## LOC100800535 (Transmembrane 9 superfamily member) in Glycine max

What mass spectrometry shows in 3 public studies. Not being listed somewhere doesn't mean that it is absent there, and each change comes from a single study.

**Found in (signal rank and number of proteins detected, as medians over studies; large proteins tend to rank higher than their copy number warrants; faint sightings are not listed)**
- root — no. 1700 of 5500 (1 study)
- radicle — no. 1600 of 3100 (1 study)
- leaf — no. 4500 of 7200 (1 study)